== Mus musculus Spata24, Spermatogenesis-associated protein 24 ==

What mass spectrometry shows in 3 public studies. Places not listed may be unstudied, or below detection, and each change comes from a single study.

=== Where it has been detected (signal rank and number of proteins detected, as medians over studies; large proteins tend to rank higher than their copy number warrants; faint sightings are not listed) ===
* round spermatids — rank 2200 of 6100 (2 studies, 2200 to 2300)

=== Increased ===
* sorted male germ cells from mouse testis; early pachytene vs zygotene spermatocytes: 5.3-fold (n=3)
* in vitro polarised CD4+ T cells from spleen and lymph nodes of mice; HDAC1 knockout vs wild type, under classical Th2 polarisation: 1.4-fold (n=4)

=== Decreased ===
* sorted male germ cells from mouse testis; round spermatids vs late diplotene spermatocytes: 1.8-fold (n=3)
* in vitro polarised CD4+ T cells from spleen and lymph nodes of mice; pathogenic Th2 (TSLP + anti-GITR) vs classical Th2 polarisation, in HDAC1 knockout cells: 1.4-fold (n=4)